Title: ENTPD2 (Ectonucleoside triphosphate diphosphohydrolase 2) in Gallus gallus

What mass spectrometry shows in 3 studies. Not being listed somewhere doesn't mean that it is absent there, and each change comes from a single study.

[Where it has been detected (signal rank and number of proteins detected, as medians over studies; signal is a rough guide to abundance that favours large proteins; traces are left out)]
• brain | rank 2200 of 6300 (1 study)

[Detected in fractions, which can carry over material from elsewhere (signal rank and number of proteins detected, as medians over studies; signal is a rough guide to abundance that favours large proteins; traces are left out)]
• pectoralis major muscle, sarcoplasmic reticulum | rank 290 of 1700 (1 study)

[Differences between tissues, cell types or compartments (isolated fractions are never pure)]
• Gallus gallus embryo cells | migrasomes (collagen) vs cell body | 3.7-fold higher (n=3)
• Gallus gallus embryo cells | migrasomes (trypsin) vs cell body | 3.3-fold higher (n=2)